Title: MFAP5 Microfibrillar-associated protein 5, Bos taurus

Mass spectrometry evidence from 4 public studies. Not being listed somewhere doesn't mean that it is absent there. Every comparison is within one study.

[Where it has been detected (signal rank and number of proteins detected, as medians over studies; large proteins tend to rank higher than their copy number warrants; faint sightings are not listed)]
  submandibular gland  no. 1600 of 3100 (1 study)
  rumen epithelium  no. 1700 of 3000 (1 study)
  anterior pituitary  no. 2300 of 3800 (1 study)

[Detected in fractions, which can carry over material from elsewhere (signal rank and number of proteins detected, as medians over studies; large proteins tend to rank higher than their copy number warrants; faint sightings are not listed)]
  oviduct, decellularized extracellular matrix  no. 91 of 2500 (1 study)
  endometrium, decellularized extracellular matrix  no. 260 of 1900 (1 study)
  ovarian medulla, decellularized extracellular matrix  no. 660 of 2200 (1 study)

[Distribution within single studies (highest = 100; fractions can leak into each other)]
  oviduct decellularized extracellular matrix 100, endometrium decellularized extracellular matrix 16, ovarian medulla decellularized extracellular matrix 6, ovarian cortex decellularized extracellular matrix 4

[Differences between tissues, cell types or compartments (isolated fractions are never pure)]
  endometrium vs oviduct [Bos taurus decellularized extracellular matrix]: 4.4× lower (n=10)